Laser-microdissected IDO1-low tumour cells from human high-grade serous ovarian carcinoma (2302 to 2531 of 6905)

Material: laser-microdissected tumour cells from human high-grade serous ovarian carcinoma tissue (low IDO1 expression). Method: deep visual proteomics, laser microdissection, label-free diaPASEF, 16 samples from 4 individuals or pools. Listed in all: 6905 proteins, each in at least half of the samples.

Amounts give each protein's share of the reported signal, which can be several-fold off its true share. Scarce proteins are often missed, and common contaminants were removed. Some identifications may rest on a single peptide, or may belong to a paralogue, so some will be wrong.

{"Rank": 2302, "Gene": "CSNK2A2", "Accession": "P19784", "Abundance (ppm)": 56}
{"Rank": 2303, "Gene": "MRPS7", "Accession": "Q9Y2R9", "Abundance (ppm)": 56}
{"Rank": 2304, "Gene": "LCN2", "Accession": "P80188", "Abundance (ppm)": 56}
{"Rank": 2305, "Gene": "ARL1", "Accession": "P40616", "Abundance (ppm)": 56}
{"Rank": 2306, "Gene": "CSTF3", "Accession": "Q12996", "Abundance (ppm)": 56}
{"Rank": 2307, "Gene": "TJP1", "Accession": "Q07157", "Abundance (ppm)": 56}
{"Rank": 2308, "Gene": "HSPA14", "Accession": "Q0VDF9", "Abundance (ppm)": 56}
{"Rank": 2309, "Gene": "HMOX2", "Accession": "P30519", "Abundance (ppm)": 56}
{"Rank": 2310, "Gene": "MAD2L1", "Accession": "Q13257", "Abundance (ppm)": 56}
{"Rank": 2311, "Gene": "NUDT3", "Accession": "O95989", "Abundance (ppm)": 56}
{"Rank": 2312, "Gene": "LPCAT3", "Accession": "Q6P1A2", "Abundance (ppm)": 56}
{"Rank": 2313, "Gene": "CDK9", "Accession": "P50750", "Abundance (ppm)": 56}
{"Rank": 2314, "Gene": "PITHD1", "Accession": "Q9GZP4", "Abundance (ppm)": 56}
{"Rank": 2315, "Gene": "ZFYVE19", "Accession": "Q96K21", "Abundance (ppm)": 56}
{"Rank": 2316, "Gene": "ENDOD1", "Accession": "O94919", "Abundance (ppm)": 56}
{"Rank": 2317, "Gene": "RPS15", "Accession": "P62841", "Abundance (ppm)": 56}
{"Rank": 2318, "Gene": "CEP350", "Accession": "Q5VT06", "Abundance (ppm)": 56}
{"Rank": 2319, "Gene": "OAS1", "Accession": "P00973", "Abundance (ppm)": 56}
{"Rank": 2320, "Gene": "COQ8A", "Accession": "Q8NI60", "Abundance (ppm)": 56}
{"Rank": 2321, "Gene": "PUS1", "Accession": "Q9Y606", "Abundance (ppm)": 56}
{"Rank": 2322, "Gene": "GATD1", "Accession": "Q8NB37", "Abundance (ppm)": 56}
{"Rank": 2323, "Gene": "VWA5A", "Accession": "O00534", "Abundance (ppm)": 56}
{"Rank": 2324, "Gene": "TMED1", "Accession": "Q13445", "Abundance (ppm)": 56}
{"Rank": 2325, "Gene": "DDX41", "Accession": "Q9UJV9", "Abundance (ppm)": 56}
{"Rank": 2326, "Gene": "MRPL19", "Accession": "P49406", "Abundance (ppm)": 56}
{"Rank": 2327, "Gene": "DHTKD1", "Accession": "Q96HY7", "Abundance (ppm)": 56}
{"Rank": 2328, "Gene": "SNX3", "Accession": "O60493", "Abundance (ppm)": 56}
{"Rank": 2329, "Gene": "CPSF3", "Accession": "Q9UKF6", "Abundance (ppm)": 56}
{"Rank": 2330, "Gene": "ALG3", "Accession": "Q92685", "Abundance (ppm)": 55}
{"Rank": 2331, "Gene": "OSTF1", "Accession": "Q92882", "Abundance (ppm)": 55}
{"Rank": 2332, "Gene": "VASP", "Accession": "P50552", "Abundance (ppm)": 55}
{"Rank": 2333, "Gene": "MRPL50", "Accession": "Q8N5N7", "Abundance (ppm)": 55}
{"Rank": 2334, "Gene": "LNPK", "Accession": "Q9C0E8", "Abundance (ppm)": 55}
{"Rank": 2335, "Gene": "ERLEC1", "Accession": "Q96DZ1", "Abundance (ppm)": 55}
{"Rank": 2336, "Gene": "ARPIN", "Accession": "Q7Z6K5", "Abundance (ppm)": 55}
{"Rank": 2337, "Gene": "ADNP", "Accession": "Q9H2P0", "Abundance (ppm)": 55}
{"Rank": 2338, "Gene": "SLTM", "Accession": "Q9NWH9", "Abundance (ppm)": 55}
{"Rank": 2339, "Gene": "NFIX", "Accession": "Q14938", "Abundance (ppm)": 55}
{"Rank": 2340, "Gene": "RAB35", "Accession": "Q15286", "Abundance (ppm)": 55}
{"Rank": 2341, "Gene": "PACSIN2", "Accession": "Q9UNF0", "Abundance (ppm)": 55}
{"Rank": 2342, "Gene": "AGPAT1", "Accession": "Q99943", "Abundance (ppm)": 55}
{"Rank": 2343, "Gene": "KLC1", "Accession": "Q07866", "Abundance (ppm)": 55}
{"Rank": 2344, "Gene": "LHPP", "Accession": "Q9H008", "Abundance (ppm)": 55}
{"Rank": 2345, "Gene": "PYGL", "Accession": "P06737", "Abundance (ppm)": 55}
{"Rank": 2346, "Gene": "PARP14", "Accession": "Q460N5", "Abundance (ppm)": 55}
{"Rank": 2347, "Gene": "STAT6", "Accession": "P42226", "Abundance (ppm)": 55}
{"Rank": 2348, "Gene": "MAD1L1", "Accession": "Q9Y6D9", "Abundance (ppm)": 55}
{"Rank": 2349, "Gene": "FYTTD1", "Accession": "Q96QD9", "Abundance (ppm)": 55}
{"Rank": 2350, "Gene": "PPP4R3A", "Accession": "Q6IN85", "Abundance (ppm)": 55}
{"Rank": 2351, "Gene": "PPHLN1", "Accession": "Q8NEY8", "Abundance (ppm)": 55}
{"Rank": 2352, "Gene": "PTPN2", "Accession": "P17706", "Abundance (ppm)": 54}
{"Rank": 2353, "Gene": "BCL7C", "Accession": "Q8WUZ0", "Abundance (ppm)": 54}
{"Rank": 2354, "Gene": "KMT2C", "Accession": "Q8NEZ4", "Abundance (ppm)": 54}
{"Rank": 2355, "Gene": "RPL26L1", "Accession": "Q9UNX3", "Abundance (ppm)": 54}
{"Rank": 2356, "Gene": "MECR", "Accession": "Q9BV79", "Abundance (ppm)": 54}
{"Rank": 2357, "Gene": "TIMM10", "Accession": "P62072", "Abundance (ppm)": 54}
{"Rank": 2358, "Gene": "PTPN6", "Accession": "P29350", "Abundance (ppm)": 54}
{"Rank": 2359, "Gene": "CCDC90B", "Accession": "Q9GZT6", "Abundance (ppm)": 54}
{"Rank": 2360, "Gene": "HEXIM1", "Accession": "O94992", "Abundance (ppm)": 54}
{"Rank": 2361, "Gene": "MRPS14", "Accession": "O60783", "Abundance (ppm)": 54}
{"Rank": 2362, "Gene": "GOLPH3", "Accession": "Q9H4A6", "Abundance (ppm)": 54}
{"Rank": 2363, "Gene": "DCAF7", "Accession": "P61962", "Abundance (ppm)": 54}
{"Rank": 2364, "Gene": "DHX16", "Accession": "O60231", "Abundance (ppm)": 54}
{"Rank": 2365, "Gene": "NELFE", "Accession": "P18615", "Abundance (ppm)": 54}
{"Rank": 2366, "Gene": "UBL4A", "Accession": "P11441", "Abundance (ppm)": 54}
{"Rank": 2367, "Gene": "MRPS22", "Accession": "P82650", "Abundance (ppm)": 54}
{"Rank": 2368, "Gene": "CPPED1", "Accession": "Q9BRF8", "Abundance (ppm)": 54}
{"Rank": 2369, "Gene": "ATPAF1", "Accession": "Q5TC12", "Abundance (ppm)": 54}
{"Rank": 2370, "Gene": "CTR9", "Accession": "Q6PD62", "Abundance (ppm)": 54}
{"Rank": 2371, "Gene": "HLA-DMB", "Accession": "P28068", "Abundance (ppm)": 54}
{"Rank": 2372, "Gene": "CD59", "Accession": "P13987", "Abundance (ppm)": 54}
{"Rank": 2373, "Gene": "PABPC3", "Accession": "Q9H361", "Abundance (ppm)": 54}
{"Rank": 2374, "Gene": "PBXIP1", "Accession": "Q96AQ6", "Abundance (ppm)": 54}
{"Rank": 2375, "Gene": "C9orf50", "Accession": "Q5SZB4", "Abundance (ppm)": 54}
{"Rank": 2376, "Gene": "SEC16A", "Accession": "O15027", "Abundance (ppm)": 54}
{"Rank": 2377, "Gene": "EMC8", "Accession": "O43402", "Abundance (ppm)": 54}
{"Rank": 2378, "Gene": "NDUFA5", "Accession": "Q16718", "Abundance (ppm)": 54}
{"Rank": 2379, "Gene": "PPID", "Accession": "Q08752", "Abundance (ppm)": 54}
{"Rank": 2380, "Gene": "PNRC1", "Accession": "Q12796", "Abundance (ppm)": 54}
{"Rank": 2381, "Gene": "EARS2", "Accession": "Q5JPH6", "Abundance (ppm)": 54}
{"Rank": 2382, "Gene": "TSPYL5", "Accession": "Q86VY4", "Abundance (ppm)": 54}
{"Rank": 2383, "Gene": "TONSL", "Accession": "Q96HA7", "Abundance (ppm)": 54}
{"Rank": 2384, "Gene": "MAVS", "Accession": "Q7Z434", "Abundance (ppm)": 54}
{"Rank": 2385, "Gene": "PLRG1", "Accession": "O43660", "Abundance (ppm)": 53}
{"Rank": 2386, "Gene": "RAB3D", "Accession": "O95716", "Abundance (ppm)": 53}
{"Rank": 2387, "Gene": "EMC6", "Accession": "Q9BV81", "Abundance (ppm)": 53}
{"Rank": 2388, "Gene": "STK24", "Accession": "Q9Y6E0", "Abundance (ppm)": 53}
{"Rank": 2389, "Gene": "NSUN5", "Accession": "Q96P11", "Abundance (ppm)": 53}
{"Rank": 2390, "Gene": "MAP3K5", "Accession": "Q99683", "Abundance (ppm)": 53}
{"Rank": 2391, "Gene": "CDK5", "Accession": "Q00535", "Abundance (ppm)": 53}
{"Rank": 2392, "Gene": "IST1", "Accession": "P53990", "Abundance (ppm)": 53}
{"Rank": 2393, "Gene": "ECHDC3", "Accession": "Q96DC8", "Abundance (ppm)": 53}
{"Rank": 2394, "Gene": "PDPR", "Accession": "Q8NCN5", "Abundance (ppm)": 53}
{"Rank": 2395, "Gene": "FAM50A", "Accession": "Q14320", "Abundance (ppm)": 53}
{"Rank": 2396, "Gene": "CD46", "Accession": "P15529", "Abundance (ppm)": 53}
{"Rank": 2397, "Gene": "MRPS6", "Accession": "P82932", "Abundance (ppm)": 53}
{"Rank": 2398, "Gene": "OGT", "Accession": "O15294", "Abundance (ppm)": 53}
{"Rank": 2399, "Gene": "DPYSL2", "Accession": "Q16555", "Abundance (ppm)": 53}
{"Rank": 2400, "Gene": "MDN1", "Accession": "Q9NU22", "Abundance (ppm)": 53}
{"Rank": 2401, "Gene": "ATP13A1", "Accession": "Q9HD20", "Abundance (ppm)": 53}
{"Rank": 2402, "Gene": "MOV10", "Accession": "Q9HCE1", "Abundance (ppm)": 53}
{"Rank": 2403, "Gene": "MAP2K2", "Accession": "P36507", "Abundance (ppm)": 53}
{"Rank": 2404, "Gene": "ARG1", "Accession": "P05089", "Abundance (ppm)": 53}
{"Rank": 2405, "Gene": "MAZ", "Accession": "P56270", "Abundance (ppm)": 53}
{"Rank": 2406, "Gene": "ZNF326", "Accession": "Q5BKZ1", "Abundance (ppm)": 53}
{"Rank": 2407, "Gene": "PIGT", "Accession": "Q969N2", "Abundance (ppm)": 53}
{"Rank": 2408, "Gene": "TRMT1", "Accession": "Q9NXH9", "Abundance (ppm)": 53}
{"Rank": 2409, "Gene": "RPP30", "Accession": "P78346", "Abundance (ppm)": 53}
{"Rank": 2410, "Gene": "SH3GL1", "Accession": "Q99961", "Abundance (ppm)": 53}
{"Rank": 2411, "Gene": "DIAPH2", "Accession": "O60879", "Abundance (ppm)": 53}
{"Rank": 2412, "Gene": "PPIE", "Accession": "Q9UNP9", "Abundance (ppm)": 53}
{"Rank": 2413, "Gene": "NUP133", "Accession": "Q8WUM0", "Abundance (ppm)": 53}
{"Rank": 2414, "Gene": "GHDC", "Accession": "Q8N2G8", "Abundance (ppm)": 53}
{"Rank": 2415, "Gene": "KDM3B", "Accession": "Q7LBC6", "Abundance (ppm)": 53}
{"Rank": 2416, "Gene": "IKBIP", "Accession": "Q70UQ0", "Abundance (ppm)": 53}
{"Rank": 2417, "Gene": "TRNT1", "Accession": "Q96Q11", "Abundance (ppm)": 53}
{"Rank": 2418, "Gene": "APOL2", "Accession": "Q9BQE5", "Abundance (ppm)": 53}
{"Rank": 2419, "Gene": "DAPL1", "Accession": "A0PJW8", "Abundance (ppm)": 53}
{"Rank": 2420, "Gene": "CASP1", "Accession": "P29466", "Abundance (ppm)": 53}
{"Rank": 2421, "Gene": "PFAS", "Accession": "O15067", "Abundance (ppm)": 52}
{"Rank": 2422, "Gene": "CIAPIN1", "Accession": "Q6FI81", "Abundance (ppm)": 52}
{"Rank": 2423, "Gene": "ATP6V0A1", "Accession": "Q93050", "Abundance (ppm)": 52}
{"Rank": 2424, "Gene": "MTAP", "Accession": "Q13126", "Abundance (ppm)": 52}
{"Rank": 2425, "Gene": "DDX59", "Accession": "Q5T1V6", "Abundance (ppm)": 52}
{"Rank": 2426, "Gene": "CHP1", "Accession": "Q99653", "Abundance (ppm)": 52}
{"Rank": 2427, "Gene": "RNF114", "Accession": "Q9Y508", "Abundance (ppm)": 52}
{"Rank": 2428, "Gene": "IRGQ", "Accession": "Q8WZA9", "Abundance (ppm)": 52}
{"Rank": 2429, "Gene": "CGN", "Accession": "Q9P2M7", "Abundance (ppm)": 52}
{"Rank": 2430, "Gene": "COMMD2", "Accession": "Q86X83", "Abundance (ppm)": 52}
{"Rank": 2431, "Gene": "POLR2H", "Accession": "P52434", "Abundance (ppm)": 52}
{"Rank": 2432, "Gene": "TIMM8A", "Accession": "O60220", "Abundance (ppm)": 52}
{"Rank": 2433, "Gene": "AUH", "Accession": "Q13825", "Abundance (ppm)": 52}
{"Rank": 2434, "Gene": "IFT27", "Accession": "Q9BW83", "Abundance (ppm)": 52}
{"Rank": 2435, "Gene": "DDX49", "Accession": "Q9Y6V7", "Abundance (ppm)": 52}
{"Rank": 2436, "Gene": "AKR1D1", "Accession": "P51857", "Abundance (ppm)": 52}
{"Rank": 2437, "Gene": "FIP1L1", "Accession": "Q6UN15", "Abundance (ppm)": 52}
{"Rank": 2438, "Gene": "CELSR2", "Accession": "Q9HCU4", "Abundance (ppm)": 52}
{"Rank": 2439, "Gene": "PC", "Accession": "P11498", "Abundance (ppm)": 52}
{"Rank": 2440, "Gene": "CRTAP", "Accession": "O75718", "Abundance (ppm)": 52}
{"Rank": 2441, "Gene": "PTK2", "Accession": "Q05397", "Abundance (ppm)": 52}
{"Rank": 2442, "Gene": "MAP7", "Accession": "Q14244", "Abundance (ppm)": 52}
{"Rank": 2443, "Gene": "RBM28", "Accession": "Q9NW13", "Abundance (ppm)": 52}
{"Rank": 2444, "Gene": "FUNDC2", "Accession": "Q9BWH2", "Abundance (ppm)": 52}
{"Rank": 2445, "Gene": "CYBRD1", "Accession": "Q53TN4", "Abundance (ppm)": 52}
{"Rank": 2446, "Gene": "ATP6V1D", "Accession": "Q9Y5K8", "Abundance (ppm)": 52}
{"Rank": 2447, "Gene": "ABHD12", "Accession": "Q8N2K0", "Abundance (ppm)": 52}
{"Rank": 2448, "Gene": "TMEM230", "Accession": "Q96A57", "Abundance (ppm)": 52}
{"Rank": 2449, "Gene": "SLC27A1", "Accession": "Q6PCB7", "Abundance (ppm)": 52}
{"Rank": 2450, "Gene": "INPPL1", "Accession": "O15357", "Abundance (ppm)": 52}
{"Rank": 2451, "Gene": "VPS25", "Accession": "Q9BRG1", "Abundance (ppm)": 52}
{"Rank": 2452, "Gene": "VPS33A", "Accession": "Q96AX1", "Abundance (ppm)": 52}
{"Rank": 2453, "Gene": "RFC2", "Accession": "P35250", "Abundance (ppm)": 52}
{"Rank": 2454, "Gene": "TRAPPC5", "Accession": "Q8IUR0", "Abundance (ppm)": 52}
{"Rank": 2455, "Gene": "STAG2", "Accession": "Q8N3U4", "Abundance (ppm)": 52}
{"Rank": 2456, "Gene": "CLUH", "Accession": "O75153", "Abundance (ppm)": 52}
{"Rank": 2457, "Gene": "MT-CYB", "Accession": "P00156", "Abundance (ppm)": 52}
{"Rank": 2458, "Gene": "NECTIN2", "Accession": "Q92692", "Abundance (ppm)": 51}
{"Rank": 2459, "Gene": "NQO1", "Accession": "P15559", "Abundance (ppm)": 51}
{"Rank": 2460, "Gene": "ARID1A", "Accession": "O14497", "Abundance (ppm)": 51}
{"Rank": 2461, "Gene": "LARS2", "Accession": "Q15031", "Abundance (ppm)": 51}
{"Rank": 2462, "Gene": "AGL", "Accession": "P35573", "Abundance (ppm)": 51}
{"Rank": 2463, "Gene": "PIGK", "Accession": "Q92643", "Abundance (ppm)": 51}
{"Rank": 2464, "Gene": "NR2F6", "Accession": "P10588", "Abundance (ppm)": 51}
{"Rank": 2465, "Gene": "SCO1", "Accession": "O75880", "Abundance (ppm)": 51}
{"Rank": 2466, "Gene": "TTC9C", "Accession": "Q8N5M4", "Abundance (ppm)": 51}
{"Rank": 2467, "Gene": "TRAPPC4", "Accession": "Q9Y296", "Abundance (ppm)": 51}
{"Rank": 2468, "Gene": "ENAH", "Accession": "Q8N8S7", "Abundance (ppm)": 51}
{"Rank": 2469, "Gene": "NDUFA7", "Accession": "O95182", "Abundance (ppm)": 51}
{"Rank": 2470, "Gene": "ASL", "Accession": "P04424", "Abundance (ppm)": 51}
{"Rank": 2471, "Gene": "ERGIC3", "Accession": "Q9Y282", "Abundance (ppm)": 51}
{"Rank": 2472, "Gene": "HSP90B2P", "Accession": "Q58FF3", "Abundance (ppm)": 51}
{"Rank": 2473, "Gene": "SMPD4", "Accession": "Q9NXE4", "Abundance (ppm)": 51}
{"Rank": 2474, "Gene": "MRPL58", "Accession": "Q14197", "Abundance (ppm)": 51}
{"Rank": 2475, "Gene": "NUP85", "Accession": "Q9BW27", "Abundance (ppm)": 51}
{"Rank": 2476, "Gene": "MYOF", "Accession": "Q9NZM1", "Abundance (ppm)": 51}
{"Rank": 2477, "Gene": "ACAD8", "Accession": "Q9UKU7", "Abundance (ppm)": 51}
{"Rank": 2478, "Gene": "UNC119B", "Accession": "A6NIH7", "Abundance (ppm)": 51}
{"Rank": 2479, "Gene": "SMARCA2", "Accession": "P51531", "Abundance (ppm)": 51}
{"Rank": 2480, "Gene": "ACP2", "Accession": "P11117", "Abundance (ppm)": 51}
{"Rank": 2481, "Gene": "PARP12", "Accession": "Q9H0J9", "Abundance (ppm)": 51}
{"Rank": 2482, "Gene": "SEC62", "Accession": "Q99442", "Abundance (ppm)": 51}
{"Rank": 2483, "Gene": "CTCF", "Accession": "P49711", "Abundance (ppm)": 51}
{"Rank": 2484, "Gene": "BCCIP", "Accession": "Q9P287", "Abundance (ppm)": 51}
{"Rank": 2485, "Gene": "DNAJC11", "Accession": "Q9NVH1", "Abundance (ppm)": 51}
{"Rank": 2486, "Gene": "ARL6IP1", "Accession": "Q15041", "Abundance (ppm)": 51}
{"Rank": 2487, "Gene": "SMARCB1", "Accession": "Q12824", "Abundance (ppm)": 51}
{"Rank": 2488, "Gene": "HAT1", "Accession": "O14929", "Abundance (ppm)": 51}
{"Rank": 2489, "Gene": "FLII", "Accession": "Q13045", "Abundance (ppm)": 51}
{"Rank": 2490, "Gene": "ATXN10", "Accession": "Q9UBB4", "Abundance (ppm)": 51}
{"Rank": 2491, "Gene": "ACSF2", "Accession": "Q96CM8", "Abundance (ppm)": 50}
{"Rank": 2492, "Gene": "LARP4B", "Accession": "Q92615", "Abundance (ppm)": 50}
{"Rank": 2493, "Gene": "RAD21", "Accession": "O60216", "Abundance (ppm)": 50}
{"Rank": 2494, "Gene": "CCDC22", "Accession": "O60826", "Abundance (ppm)": 50}
{"Rank": 2495, "Gene": "SPCS1", "Accession": "Q9Y6A9", "Abundance (ppm)": 50}
{"Rank": 2496, "Gene": "SNRPC", "Accession": "P09234", "Abundance (ppm)": 50}
{"Rank": 2497, "Gene": "KIAA1671", "Accession": "Q9BY89", "Abundance (ppm)": 50}
{"Rank": 2498, "Gene": "NOL6", "Accession": "Q9H6R4", "Abundance (ppm)": 50}
{"Rank": 2499, "Gene": "TCIRG1", "Accession": "Q13488", "Abundance (ppm)": 50}
{"Rank": 2500, "Gene": "INTS3", "Accession": "Q68E01", "Abundance (ppm)": 50}
{"Rank": 2501, "Gene": "TBCE", "Accession": "Q15813", "Abundance (ppm)": 50}
{"Rank": 2502, "Gene": "AMDHD2", "Accession": "Q9Y303", "Abundance (ppm)": 50}
{"Rank": 2503, "Gene": "SMIM20", "Accession": "Q8N5G0", "Abundance (ppm)": 50}
{"Rank": 2504, "Gene": "CASP3", "Accession": "P42574", "Abundance (ppm)": 50}
{"Rank": 2505, "Gene": "GNA11", "Accession": "P29992", "Abundance (ppm)": 50}
{"Rank": 2506, "Gene": "NOL11", "Accession": "Q9H8H0", "Abundance (ppm)": 50}
{"Rank": 2507, "Gene": "USP10", "Accession": "Q14694", "Abundance (ppm)": 50}
{"Rank": 2508, "Gene": "KDSR", "Accession": "Q06136", "Abundance (ppm)": 50}
{"Rank": 2509, "Gene": "ZC3H18", "Accession": "Q86VM9", "Abundance (ppm)": 50}
{"Rank": 2510, "Gene": "IRF3", "Accession": "Q14653", "Abundance (ppm)": 50}
{"Rank": 2511, "Gene": "STXBP2", "Accession": "Q15833", "Abundance (ppm)": 50}
{"Rank": 2512, "Gene": "POFUT1", "Accession": "Q9H488", "Abundance (ppm)": 50}
{"Rank": 2513, "Gene": "TIPRL", "Accession": "O75663", "Abundance (ppm)": 50}
{"Rank": 2514, "Gene": "PRXL2A", "Accession": "Q9BRX8", "Abundance (ppm)": 50}
{"Rank": 2515, "Gene": "GLIPR2", "Accession": "Q9H4G4", "Abundance (ppm)": 50}
{"Rank": 2516, "Gene": "ZPR1", "Accession": "O75312", "Abundance (ppm)": 50}
{"Rank": 2517, "Gene": "NRAS", "Accession": "P01111", "Abundance (ppm)": 50}
{"Rank": 2518, "Gene": "YTHDF2", "Accession": "Q9Y5A9", "Abundance (ppm)": 50}
{"Rank": 2519, "Gene": "RRAGA", "Accession": "Q7L523", "Abundance (ppm)": 50}
{"Rank": 2520, "Gene": "COPS5", "Accession": "Q92905", "Abundance (ppm)": 50}
{"Rank": 2521, "Gene": "TPP2", "Accession": "P29144", "Abundance (ppm)": 50}
{"Rank": 2522, "Gene": "DDX24", "Accession": "Q9GZR7", "Abundance (ppm)": 50}
{"Rank": 2523, "Gene": "TP53RK", "Accession": "Q96S44", "Abundance (ppm)": 50}
{"Rank": 2524, "Gene": "TNS3", "Accession": "Q68CZ2", "Abundance (ppm)": 50}
{"Rank": 2525, "Gene": "NT5DC2", "Accession": "Q9H857", "Abundance (ppm)": 50}
{"Rank": 2526, "Gene": "GRSF1", "Accession": "Q12849", "Abundance (ppm)": 49}
{"Rank": 2527, "Gene": "FADS3", "Accession": "Q9Y5Q0", "Abundance (ppm)": 49}
{"Rank": 2528, "Gene": "LYN", "Accession": "P07948", "Abundance (ppm)": 49}
{"Rank": 2529, "Gene": "ITGA3", "Accession": "P26006", "Abundance (ppm)": 49}
{"Rank": 2530, "Gene": "SCAMP1", "Accession": "O15126", "Abundance (ppm)": 49}
{"Rank": 2531, "Gene": "ITIH2", "Accession": "P19823", "Abundance (ppm)": 49}